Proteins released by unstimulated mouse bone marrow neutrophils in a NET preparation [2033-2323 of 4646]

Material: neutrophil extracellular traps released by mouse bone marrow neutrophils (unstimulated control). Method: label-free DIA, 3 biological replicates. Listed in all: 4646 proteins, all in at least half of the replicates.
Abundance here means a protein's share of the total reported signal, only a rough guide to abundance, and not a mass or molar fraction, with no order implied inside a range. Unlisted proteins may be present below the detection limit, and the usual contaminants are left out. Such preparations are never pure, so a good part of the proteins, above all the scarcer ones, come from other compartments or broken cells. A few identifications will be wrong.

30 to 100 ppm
- Aatk – Serine/threonine-protein kinase LMTK1	annotated in: membrane and cytoplasm
- Abhd14b – Putative protein-lysine deacylase ABHD14B	annotated in: cytoplasm and nucleus
- Acadm – Medium-chain specific acyl-CoA dehydrogenase, mitochondrial	annotated in: mitochondrion
- Acads – Short-chain specific acyl-CoA dehydrogenase, mitochondrial	annotated in: mitochondrion
- Adam8 – Disintegrin and metalloproteinase domain-containing protein 8	annotated in: membrane
- Adap1 – ArfGAP with dual PH domains 1
- Agps – Alkyldihydroxyacetonephosphate synthase, peroxisomal	annotated in: peroxisome
- Ahctf1 – Protein ELYS	annotated in: chromosome and centromere
- Akt1 – RAC-alpha serine/threonine-protein kinase	annotated in: cytoplasm and nucleus
- Ap3s1 – AP-3 complex subunit sigma-1	annotated in: Golgi and cytoplasmic vesicle membrane
- Arfgap1 – ADP-ribosylation factor GTPase-activating protein 1	annotated in: cytoplasm and Golgi
- Arfgef1 – Brefeldin A-inhibited guanine nucleotide-exchange protein 1	annotated in: cytoplasm and perinuclear region
- Arih2 – E3 ubiquitin-protein ligase ARIH2	annotated in: nucleus and cytoplasm
- Arl2 – ADP-ribosylation factor-like protein 2	annotated in: mitochondrion and cytoplasm
- Arl8b – ADP-ribosylation factor-like protein 8B	annotated in: late endosome membrane and lysosome
- Arpp19 – cAMP-regulated phosphoprotein 19	annotated in: cytoplasm
- Asf1a – Histone chaperone ASF1A	annotated in: nucleus and chromosome
- Atg5 – Autophagy protein 5	annotated in: cytoplasm and preautophagosomal structure membrane
- Bcl10 – B-cell lymphoma/leukemia 10	annotated in: cytoplasm and membrane raft
- Braf – Serine/threonine-protein kinase B-raf	annotated in: nucleus and cytoplasm
- Brd3 – Bromodomain-containing protein 3	annotated in: nucleus and chromosome
- Brd4 – Bromodomain-containing protein 4	annotated in: nucleus and chromosome
- Bst1 – ADP-ribosyl cyclase/cyclic ADP-ribose hydrolase 2	annotated in: cell membrane
- Ccdc22 – Coiled-coil domain-containing protein 22	annotated in: endosome and cytoplasm
- Ccdc6 – Coiled-coil domain-containing protein 6	annotated in: cytoplasm and cytoskeleton
- Cdc73 – Parafibromin	annotated in: nucleus
- Cdk1 – Cyclin-dependent kinase 1	annotated in: nucleus and cytoplasm
- Cdk5 – Cyclin-dependent kinase 5	annotated in: nucleus and cytoplasm
- Cdkn2aip – CDKN2A-interacting protein	annotated in: nucleus and nucleoplasm
- Ces2g – Carboxylic ester hydrolase
- Chm – Rab proteins geranylgeranyltransferase component A 1	annotated in: cytoplasm and cytosol
- Ciapin1 – Anamorsin	annotated in: cytoplasm and nucleus
- Col1a2 – Collagen alpha-2(I) chain	annotated in: secreted and extracellular space
- Cops6 – COP9 signalosome complex subunit 6	annotated in: cytoplasm and nucleus
- Cpsf1 – Cleavage and polyadenylation specificity factor subunit 1	annotated in: nucleus and nucleoplasm
- Cryl1 – Lambda-crystallin homolog	annotated in: cytoplasm
- Ctdp1 – RNA polymerase II subunit A C-terminal domain phosphatase	annotated in: nucleus and cytoplasm
- Cyth1 – Cytohesin-1	annotated in: cell membrane and cytoplasm
- Ddx42 – ATP-dependent RNA helicase DDX42	annotated in: cytoplasm and nucleus
- Dennd4b – DENN domain-containing protein 4B	annotated in: Golgi
- Derpc – Decreased expression in renal and prostate cancer protein	annotated in: nucleus
- Dip2b – Disco-interacting protein 2 homolog B	annotated in: cell projection and dendrite
- Diras2 – GTP-binding protein Di-Ras2	annotated in: cell membrane
- Dock5 – Dedicator of cytokinesis protein 5	annotated in: cytoplasm and cell membrane
- Dok2 – Docking protein 2
- Echs1 – Enoyl-CoA hydratase, mitochondrial	annotated in: mitochondrion
- Edc4 – Enhancer of mRNA-decapping protein 4	annotated in: cytoplasm and p-body
- Eif1/Eif1b – Eukaryotic translation initiation factor 1	annotated in: cytoplasm
- Eif4e3 – Eukaryotic translation initiation factor 4E type 3
- Eif5b – Eukaryotic translation initiation factor 5B	annotated in: cytoplasm
- Emb – Embigin	annotated in: cell membrane and synapse
- Eml3 – Echinoderm microtubule-associated protein-like 3	annotated in: cytoplasm and cytoskeleton
- Exoc2 – Exocyst complex component 2	annotated in: midbody and midbody ring
- Exoc5 – Exocyst complex component 5	annotated in: cytoplasm and midbody
- FAM120A – Constitutive coactivator of PPAR-gamma-like protein 1	annotated in: cytoplasm and cell membrane
- Fcgr3 – Low affinity immunoglobulin gamma Fc region receptor III	annotated in: cell membrane
- Fgb – Fibrinogen beta chain	annotated in: secreted
- Fhod1 – FH1/FH2 domain-containing protein 1	annotated in: cytoplasm and cytosol
- Fry – Protein furry homolog	annotated in: cytoplasm and cytoskeleton
- Gak – Cyclin-G-associated kinase	annotated in: cytoplasm and perinuclear region
- Gatm – Glycine amidinotransferase, mitochondrial	annotated in: mitochondrion
- Glg1 – Golgi apparatus protein 1	annotated in: cell membrane and Golgi
- Gm49416 – Predicted gene, 49416
- Gmeb2 – Glucocorticoid modulatory element-binding protein 2	annotated in: nucleus and cytoplasm
- Gmppa – Mannose-1-phosphate guanylyltransferase regulatory subunit alpha	annotated in: cytoplasm
- Gmpr – GMP reductase 1
- Gnas – Guanine nucleotide-binding protein G(s) subunit alpha isoforms short	annotated in: cell membrane
- Grk6 – G protein-coupled receptor kinase 6	annotated in: membrane
- Gtf2b – Transcription initiation factor IIB	annotated in: nucleus and chromosome
- H2-K1 – H-2 class I histocompatibility antigen, K-B alpha chain	annotated in: membrane
- H6pd – GDH/6PGL endoplasmic bifunctional protein	annotated in: endoplasmic reticulum
- Hdac10 – Polyamine deacetylase HDAC10	annotated in: cytoplasm and nucleus
- Hectd1 – E3 ubiquitin-protein ligase HECTD1
- Hk2 – Hexokinase-2	annotated in: mitochondrion and cytoplasm
- Hsd17b4 – Peroxisomal multifunctional enzyme type 2	annotated in: peroxisome
- Ifi30 – Gamma-interferon-inducible lysosomal thiol reductase	annotated in: secreted and lysosome
- Igbp1 – Immunoglobulin-binding protein 1	annotated in: cytoplasm
- Irf2bp2 – Interferon regulatory factor 2-binding protein 2	annotated in: cytoplasm and nucleus
- Itga2b – Integrin alpha-IIb	annotated in: membrane
- Itih5 – Inter-alpha-trypsin inhibitor heavy chain H5	annotated in: secreted
- Klc4 – Kinesin light chain 4	annotated in: cytoplasm and cytoskeleton
- Lamtor2 – Ragulator complex protein LAMTOR2	annotated in: late endosome membrane and lysosome
- Larp4b – La-related protein 4B	annotated in: cytoplasm and cytosol
- Limk2 – LIM domain kinase 2	annotated in: cytoplasm and cytoskeleton
- Lman1 – Protein ERGIC-53	annotated in: endoplasmic reticulum and Golgi
- Lrrc59 – Leucine-rich repeat-containing protein 59	annotated in: microsome membrane and endoplasmic reticulum
- Lrrk2 – Leucine-rich repeat serine/threonine-protein kinase 2	annotated in: cytoplasmic vesicle and perikaryon
- Map1b – Microtubule-associated protein 1B	annotated in: cytoplasm and cytoskeleton
- Map1lc3b – Microtubule-associated protein 1 light chain 3 beta	annotated in: cytoplasmic vesicle and autophagosome membrane
- Map2k6 – Dual specificity mitogen-activated protein kinase kinase 6	annotated in: nucleus and cytoplasm
- Map3k20 – Mitogen-activated protein kinase kinase kinase 20	annotated in: cytoplasm and nucleus
- Map4k4 – Mitogen-activated protein kinase kinase kinase kinase 4	annotated in: cytoplasm
- Mapk9 – Mitogen-activated protein kinase 9	annotated in: cytoplasm and nucleus
- Mblac1 – Metallo-beta-lactamase domain-containing protein 1	annotated in: cytoplasm and cytosol
- Mfap1a/Mfap1b – Microfibrillar-associated protein 1A	annotated in: nucleus
- Mob2 – MOB kinase activator 2	annotated in: nucleus and cytoplasm
- Mpi – Mannose-6-phosphate isomerase	annotated in: cytoplasm
- Mpst – 3-mercaptopyruvate sulfurtransferase	annotated in: cytoplasm and mitochondrion
- Mrto4 – mRNA turnover protein 4 homolog	annotated in: nucleus and nucleolus
- Mtap – S-methyl-5'-thioadenosine phosphorylase	annotated in: cytoplasm and nucleus
- Mtm1 – Myotubularin	annotated in: cytoplasm and cell membrane
- Mtmr6 – Phosphatidylinositol-3,5-bisphosphate 3-phosphatase MTMR6	annotated in: cytoplasm and endoplasmic reticulum
- Myd88 – Myeloid differentiation primary response protein MyD88	annotated in: cytoplasm and nucleus
- Mydgf – Myeloid-derived growth factor	annotated in: secreted and endoplasmic reticulum
- Nfatc1 – Nuclear factor of activated T-cells, cytoplasmic 1	annotated in: cytoplasm and nucleus
- Npm3 – Nucleoplasmin-3	annotated in: nucleus and nucleolus
- Ntpcr – Cancer-related nucleoside-triphosphatase homolog
- Nucb2 – Nucleobindin-2	annotated in: cytoplasm and perikaryon
- Nudcd1 – NudC domain-containing protein 1	annotated in: cytoplasm and nucleus
- Oas3 – 2'-5'-oligoadenylate synthase 3	annotated in: cytoplasm and nucleus
- Oat – Ornithine aminotransferase, mitochondrial	annotated in: mitochondrion
- Osbpl11 – Oxysterol-binding protein-related protein 11	annotated in: late endosome membrane and Golgi
- Osgep – tRNA N6-adenosine threonylcarbamoyltransferase	annotated in: cytoplasm and nucleus
- Otulin – Ubiquitin thioesterase otulin	annotated in: cytoplasm
- Pak1ip1 – p21-activated protein kinase-interacting protein 1	annotated in: nucleus and nucleolus
- Paxbp1 – PAX3- and PAX7-binding protein 1	annotated in: nucleus
- Pcid2 – PCI domain-containing protein 2	annotated in: cytoplasm and nucleus
- Pdcd4 – Programmed cell death protein 4	annotated in: nucleus and cytoplasm
- Phka2 – Phosphorylase b kinase regulatory subunit alpha, liver isoform	annotated in: cell membrane
- Phkb – Phosphorylase b kinase regulatory subunit beta	annotated in: cell membrane
- Phrf1 – PHD and RING finger domain-containing protein 1
- Polr2h – DNA-directed RNA polymerases I, II, and III subunit RPABC3	annotated in: nucleus and nucleolus
- Ppat – Amidophosphoribosyltransferase
- Ppie – Peptidyl-prolyl cis-trans isomerase E	annotated in: nucleus
- Ppig – Peptidyl-prolyl cis-trans isomerase G	annotated in: nucleus
- Ppp1r21 – Protein phosphatase 1 regulatory subunit 21	annotated in: early endosome
- Ppt1 – Palmitoyl-protein thioesterase 1	annotated in: lysosome and secreted
- Prkrip1 – PRKR-interacting protein 1	annotated in: nucleus and nucleolus
- Prpf3 – U4/U6 small nuclear ribonucleoprotein Prp3	annotated in: nucleus
- Prpf38a – Pre-mRNA-splicing factor 38A	annotated in: nucleus
- Prrc1 – Protein PRRC1	annotated in: Golgi and cytoplasm
- Prrc2c – Protein PRRC2C	annotated in: cytoplasm and stress granule
- Pten – Phosphatidylinositol 3,4,5-trisphosphate 3-phosphatase and dual-specificity protein phosphatase PTEN	annotated in: cytoplasm and nucleus
- Qki – KH domain-containing RNA-binding protein QKI	annotated in: cytoplasm and nucleus
- Rab18 – Ras-related protein Rab-18	annotated in: endoplasmic reticulum and Golgi
- Rbbp9 – Serine hydrolase RBBP9
- Rbks – Ribokinase	annotated in: cytoplasm and nucleus
- Rbm7 – RNA-binding protein 7	annotated in: nucleus and nucleoplasm
- Rbpj – Recombining binding protein suppressor of hairless	annotated in: nucleus and cytoplasm
- Recql – ATP-dependent DNA helicase Q1	annotated in: nucleus
- Rfc5 – Replication factor C subunit 5	annotated in: nucleus
- Rnf114 – E3 ubiquitin-protein ligase RNF114	annotated in: cytoplasm and nucleus
- Rpl38 – Large ribosomal subunit protein eL38	annotated in: cytoplasm
- Rpn2 – Dolichyl-diphosphooligosaccharide--protein glycosyltransferase subunit 2	annotated in: endoplasmic reticulum
- Rps24 – Small ribosomal subunit protein eS24	annotated in: cytoplasm and nucleus
- Rps6ka2 – Ribosomal protein S6 kinase alpha-2	annotated in: nucleus and cytoplasm
- Rps6ka5 – Ribosomal protein S6 kinase alpha-5	annotated in: nucleus
- Scly – Selenocysteine lyase	annotated in: cytoplasm and cytosol
- Scpep1 – Retinoid-inducible serine carboxypeptidase	annotated in: secreted
- Scrn2 – Secernin-2
- Sec16a – Protein transport protein Sec16A	annotated in: endoplasmic reticulum and Golgi
- Sec61b – Protein transport protein Sec61 subunit beta	annotated in: endoplasmic reticulum
- Serpina1a/Serpina1c – Alpha-1-antitrypsin 1-1	annotated in: secreted
- Serpina1e – Alpha-1-antitrypsin 1-5	annotated in: secreted
- Slc3a2 – Amino acid transporter heavy chain SLC3A2	annotated in: apical cell membrane and cell membrane
- Slc4a2 – Anion exchange protein 2	annotated in: apical cell membrane and basolateral cell membrane
- Smap1 – Stromal membrane-associated protein 1	annotated in: cell membrane
- Smarca4 – SWI/SNF-related matrix-associated actin-dependent regulator of chromatin subfamily A member 4	annotated in: nucleus
- Snap29 – Synaptosomal-associated protein 29	annotated in: cytoplasm and Golgi
- Snrpb2 – U2 small nuclear ribonucleoprotein B''	annotated in: nucleus
- Specc1 – Cytospin-B	annotated in: nucleus and membrane
- Spg21 – Maspardin	annotated in: cytoplasm
- Sqstm1 – Sequestosome-1	annotated in: cytoplasmic vesicle and autophagosome
- Srgap2 – SLIT-ROBO Rho GTPase-activating protein 2	annotated in: cell membrane and cell projection
- Srp54 – Signal recognition particle subunit SRP54	annotated in: nucleus and cytoplasm
- Ssr4 – Translocon-associated protein subunit delta	annotated in: endoplasmic reticulum
- Stag1 – Cohesin subunit SA-1	annotated in: nucleus and chromosome
- Stx11 – Syntaxin-11	annotated in: membrane and Golgi
- Surf4 – Surfeit locus protein 4	annotated in: endoplasmic reticulum and Golgi
- Syne2 – Nesprin-2	annotated in: nucleus and sarcoplasmic reticulum membrane
- Tab1 – TGF-beta-activated kinase 1 and MAP3K7-binding protein 1	annotated in: cytoplasm and cytosol
- Tbc1d10b – TBC1 domain family member 10B	annotated in: cytoplasm
- Tbc1d15 – TBC1 domain family member 15	annotated in: cytoplasm
- Tbcc – Tubulin-specific chaperone C	annotated in: cytoplasm
- Thoc2 – THO complex subunit 2	annotated in: nucleus and cytoplasm
- Thyn1 – Thymocyte nuclear protein 1	annotated in: nucleus
- Tm9sf2 – Transmembrane 9 superfamily member 2	annotated in: endosome membrane and Golgi
- Top2a – DNA topoisomerase 2-alpha	annotated in: cytoplasm and nucleus
- Tpp1 – Tripeptidyl-peptidase 1	annotated in: lysosome and melanosome
- Tprkb – EKC/KEOPS complex subunit Tprkb	annotated in: cytoplasm and cytosol
- Trappc6b – Trafficking protein particle complex subunit 6B	annotated in: Golgi and endoplasmic reticulum
- Trmt5 – tRNA (guanine(37)-N(1))-methyltransferase	annotated in: mitochondrion and nucleus
- Tusc1 – Tumor suppressor candidate gene 1 protein homolog
- Uba3 – NEDD8-activating enzyme E1 catalytic subunit
- Uba5 – Ubiquitin-like modifier-activating enzyme 5	annotated in: cytoplasm and nucleus
- Ube4a – Ubiquitin conjugation factor E4 A	annotated in: cytoplasm
- Vac14 – Protein VAC14 homolog	annotated in: endosome membrane and microsome membrane
- Vrk3 – Serine/threonine-protein kinase VRK3	annotated in: nucleus and cytoplasm
- Washc4 – WASH complex subunit 4	annotated in: early endosome
- Wbp11 – WW domain-binding protein 11	annotated in: nucleus and cytoplasm
- Wdfy2 – WD repeat and FYVE domain-containing protein 2	annotated in: endosome and early endosome
- Wdr26 – WD repeat-containing protein 26	annotated in: cytoplasm and nucleus
- Wdr77 – Methylosome protein WDR77	annotated in: nucleus and cytoplasm
- Ybx1 – Y-box-binding protein 1	annotated in: cytoplasm and nucleus
- Zfand2b – AN1-type zinc finger protein 2B	annotated in: endoplasmic reticulum
- Znf106 – Zinc finger protein 106	annotated in: nucleus and nucleolus
- Znf207 – BUB3-interacting and GLEBS motif-containing protein ZNF207	annotated in: nucleus and chromosome
- Zranb2 – Zinc finger Ran-binding domain-containing protein 2	annotated in: nucleus
- Zzef1 – Zinc finger ZZ-type and EF-hand domain-containing protein 1

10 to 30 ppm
- Aagab – Alpha- and gamma-adaptin-binding protein p34	annotated in: cytoplasm and cytosol
- Acp2 – Lysosomal acid phosphatase	annotated in: lysosome
- Agap2 – Arf-GAP with GTPase, ANK repeat and PH domain-containing protein 2	annotated in: cytoplasm and nucleus
- Arfgap2 – ADP-ribosylation factor GTPase-activating protein 2	annotated in: cytoplasm and Golgi
- Arfgef2 – Brefeldin A-inhibited guanine nucleotide-exchange protein 2	annotated in: cytoplasm and membrane
- Aspscr1 – Tether containing UBX domain for GLUT4	annotated in: endomembrane system and endoplasmic reticulum
- Atp5pd – ATP synthase peripheral stalk subunit d, mitochondrial	annotated in: mitochondrion
- Atp6v1d – V-type proton ATPase subunit D	annotated in: membrane and cytoplasmic vesicle
- Bacc1 – BPTF-associated chromatin complex component 1	annotated in: nucleus
- Bcas2 – Pre-mRNA-splicing factor SPF27	annotated in: nucleus and nucleolus
- Capns2 – Calpain small subunit 2	annotated in: cytoplasm and cell membrane
- Cd82 – CD82 antigen	annotated in: cell membrane and cytoplasmic vesicle
- Cdk9 – Cyclin-dependent kinase 9	annotated in: nucleus and cytoplasm
- Chkb – Choline/ethanolamine kinase
- Ckap5 – Cytoskeleton-associated protein 5	annotated in: cytoplasm and cytoskeleton
- Cks2 – Cyclin-dependent kinases regulatory subunit 2
- Cnot2 – CCR4-NOT transcription complex subunit 2	annotated in: cytoplasm and nucleus
- Col6a3 – Collagen, type VI, alpha 3
- Cops7a – COP9 signalosome complex subunit 7a	annotated in: cytoplasm and nucleus
- Cpsf2 – Cleavage and polyadenylation specificity factor subunit 2	annotated in: nucleus
- Crnkl1 – Crooked neck-like protein 1	annotated in: nucleus
- Csad – Cysteine sulfinic acid decarboxylase
- Cul4b/Cul4a – Cullin-4B	annotated in: cytoplasm and nucleus
- Cyb5a – Cytochrome b5	annotated in: endoplasmic reticulum and microsome membrane
- Dbr1 – Lariat debranching enzyme	annotated in: nucleus
- Dhrs1 – Dehydrogenase/reductase SDR family member 1	annotated in: endoplasmic reticulum
- Dhx38 – RNA helicase
- Dido1 – Death-inducer obliterator 1	annotated in: cytoplasm and nucleus
- Dld – Dihydrolipoyl dehydrogenase, mitochondrial	annotated in: mitochondrion and nucleus
- Dlg1 – Disks large homolog 1	annotated in: cell membrane and basolateral cell membrane
- Dync1li2 – Cytoplasmic dynein 1 light intermediate chain 2	annotated in: cytoplasm and cytoskeleton
- Edc3 – Enhancer of mRNA-decapping protein 3	annotated in: cytoplasm and p-body
- Eif4ebp1 – Eukaryotic translation initiation factor 4E-binding protein 1	annotated in: cytoplasm and nucleus
- Eny2 – Transcription and mRNA export factor ENY2	annotated in: nucleus and nucleoplasm
- Erg – Transcriptional regulator ERG	annotated in: nucleus and cytoplasm
- Esyt2 – Extended synaptotagmin-2	annotated in: cell membrane and endoplasmic reticulum
- Etv6 – Transcription factor ETV6	annotated in: nucleus
- Exoc1 – Exocyst complex component 1	annotated in: midbody and midbody ring
- Farsa – Phenylalanine--tRNA ligase alpha subunit	annotated in: cytoplasm
- Gins1 – DNA replication complex GINS protein PSF1	annotated in: nucleus and chromosome
- Glyr1 – Cytokine-like nuclear factor N-PAC	annotated in: nucleus and chromosome
- Gng12 – Guanine nucleotide-binding protein G(I)/G(S)/G(O) subunit gamma-12	annotated in: cell membrane
- Gpkow – G-patch domain and KOW motifs-containing protein	annotated in: nucleus
- Guk1 – Guanylate kinase	annotated in: photoreceptor inner segment and cytoplasm
- Hnrnph3 – Heterogeneous nuclear ribonucleoprotein H3
- Hsd17b11 – Estradiol 17-beta-dehydrogenase 11	annotated in: endoplasmic reticulum and lipid droplet
- Hvcn1 – Voltage-gated hydrogen channel 1	annotated in: cell membrane and apical cell membrane
- Ifi204 – Interferon-activable protein 204	annotated in: nucleus and nucleolus
- Kmt2a – Histone-lysine N-methyltransferase 2A	annotated in: nucleus
- Kpna3 – Importin subunit alpha-4	annotated in: cytoplasm and nucleus
- Larp1 – La-related protein 1	annotated in: cytoplasm and cytoplasmic granule
- Lin7c – Protein lin-7 homolog C	annotated in: cell membrane and basolateral cell membrane
- Lnpep – Leucyl-cystinyl aminopeptidase	annotated in: cell membrane and endomembrane system
- Lrrc40 – Leucine-rich repeat-containing protein 40
- Mmp25 – Matrix metalloproteinase-25	annotated in: cell membrane
- Mms19 – MMS19 nucleotide excision repair protein homolog	annotated in: nucleus and cytoplasm
- Msrb1 – Methionine-R-sulfoxide reductase B1	annotated in: cytoplasm and nucleus
- Mycbp – c-Myc-binding protein	annotated in: cytoplasm and nucleus
- Myl11 – Myosin regulatory light chain 11
- Ncaph – Condensin complex subunit 2	annotated in: nucleus and cytoplasm
- Nhlrc3 – NHL repeat-containing protein 3
- Nrf1 – Nuclear respiratory factor 1	annotated in: nucleus
- Nup93 – Nuclear pore complex protein Nup93	annotated in: nucleus and nuclear pore complex
- Pafah1b3 – Platelet-activating factor acetylhydrolase IB subunit alpha1	annotated in: cytoplasm
- Phf8/Phf2 – Histone lysine demethylase PHF8	annotated in: nucleus and nucleolus
- Pirb – Paired immunoglobulin-like receptor B	annotated in: cell membrane
- Polr2e – DNA-directed RNA polymerases I, II, and III subunit RPABC1	annotated in: nucleus and nucleolus
- Ppp1r11 – E3 ubiquitin-protein ligase PPP1R11
- Ppp4r2 – Serine/threonine-protein phosphatase 4 regulatory subunit 2	annotated in: cytoplasm and cytoskeleton
- Prpf6 – Pre-mRNA-processing factor 6	annotated in: nucleus and nucleoplasm
- Rab3gap2 – Rab3 GTPase-activating protein non-catalytic subunit	annotated in: cytoplasm and endoplasmic reticulum
- Rabep2 – Rab GTPase-binding effector protein 2	annotated in: cytoplasm and early endosome
- Raf1 – RAF proto-oncogene serine/threonine-protein kinase	annotated in: cytoplasm and cell membrane
- Ranbp6/Ipo5 – Ran-binding protein 6	annotated in: cytoplasm and nucleus
- Sec13 – Protein SEC13 homolog	annotated in: cytoplasmic vesicle and copii-coated vesicle membrane
- Septin2 – Septin-2	annotated in: cytoplasm and cytoskeleton
- Serpina1b/Serpina1d/Serpina1e – Alpha-1-antitrypsin 1-2	annotated in: secreted
- Siae – Sialate O-acetylesterase	annotated in: lysosome and cytoplasm
- Slc12a6 – Solute carrier family 12 member 6	annotated in: cell membrane and basolateral cell membrane
- Stard5 – StAR-related lipid transfer protein 5
- Stub1 – E3 ubiquitin-protein ligase CHIP	annotated in: cytoplasm and nucleus
- Szrd1 – SUZ RNA-binding domain-containing
- Tbc1d10c – Carabin
- Tbc1d8 – TBC1 domain family member 8
- Tbcel – Tubulin-specific chaperone cofactor E-like protein	annotated in: cytoplasm and cytoskeleton
- Tbl3 – Transducin beta-like protein 3	annotated in: nucleus and nucleolus
- Tm9sf3 – Transmembrane 9 superfamily member 3	annotated in: membrane
- Tubg1 – Tubulin gamma-1 chain	annotated in: cytoplasm and cytoskeleton
- Ubap2l – Ubiquitin-associated protein 2-like	annotated in: nucleus and chromosome
- Ube2r2 – Ubiquitin-conjugating enzyme E2 R2
- Ubqln1 – Ubiquilin-1	annotated in: nucleus and cytoplasm
- Xpo4 – Exportin-4	annotated in: cytoplasm and nucleus